## TGGT1_258660 rhoptry protein ROP6 in Toxoplasma gondii [A0A125YKF2]

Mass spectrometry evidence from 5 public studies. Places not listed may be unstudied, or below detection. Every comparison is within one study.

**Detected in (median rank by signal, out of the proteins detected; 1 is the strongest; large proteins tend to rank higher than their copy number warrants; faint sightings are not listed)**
  cultured cells | no. 520 of 2600 (1 study)
  tachyzoites | no. 710 of 4400 (3 studies, 680 to 720)

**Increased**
  cultured human cells; Toxoplasma gondii infection vs uninfected: quantified only in infected (n=6)